Title: Pemigatinib versus vehicle in ICC13-7 intrahepatic cholangiocarcinoma xenografts in mice: polar metabolites

Pemigatinib is a selective inhibitor of the FGFR1–3 receptor tyrosine kinases, and activating alterations of FGFR2 are common drivers of intrahepatic cholangiocarcinoma. Mice carrying xenografts of the patient-derived ICC13-7 model were given 1 mg/kg pemigatinib or vehicle for 7 days. Tumours were collected 4 h after the last dose, and their polar metabolites were measured by HILIC LC-MS.

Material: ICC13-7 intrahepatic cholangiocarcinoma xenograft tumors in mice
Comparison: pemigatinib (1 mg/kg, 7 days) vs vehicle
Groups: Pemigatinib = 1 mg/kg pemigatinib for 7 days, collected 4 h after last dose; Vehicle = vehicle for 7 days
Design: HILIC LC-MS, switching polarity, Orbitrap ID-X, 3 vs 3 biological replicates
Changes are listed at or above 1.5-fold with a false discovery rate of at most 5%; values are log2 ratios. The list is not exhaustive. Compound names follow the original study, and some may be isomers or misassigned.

Of 93 compounds tested, none was higher and 1 lower in “Pemigatinib” than in “Vehicle”.

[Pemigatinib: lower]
name	log2 fold change	replicates agreeing
dTTP	-1.1	3/3

dTTP, the thymidine nucleotide used for DNA synthesis, is lower under pemigatinib. That fits slower tumour cell proliferation once FGFR signalling is blocked. dTTP is one of the weaker signals in this tissue, and the xenografts include mouse stroma, so the change cannot be assigned to the cancer cells alone.